# NAP1L4, Nucleosome assembly protein 1 like 4, Chlorocebus sabaeus

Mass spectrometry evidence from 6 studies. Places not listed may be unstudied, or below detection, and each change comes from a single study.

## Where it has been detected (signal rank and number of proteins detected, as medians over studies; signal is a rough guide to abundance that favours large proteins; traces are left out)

Vero E6 cells (Chlorocebus sabaeus with Severe acute respiratory syndrome coronavirus 2) — #340 of 4300 (5 studies, 200 to 2000)
COS-7 cells — #470 of 7900 (1 study)
Vero E6 cells — #1700 of 5100 (2 studies, 1300 to 2100)